NP_001038040.1 – isocitrate dehydrogenase, Sus scrofa

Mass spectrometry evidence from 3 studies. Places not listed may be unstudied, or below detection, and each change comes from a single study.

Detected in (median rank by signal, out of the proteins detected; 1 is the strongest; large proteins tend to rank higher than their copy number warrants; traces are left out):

heart — #180 of 1300 (2 studies, 140 to 220)
muscle satellite cells — #940 of 2700 (1 study)

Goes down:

DMD exon 52 deletion vs wild type, younger than 1 week, in skeletal muscle of domestic pigs: 1.9-fold (n=4)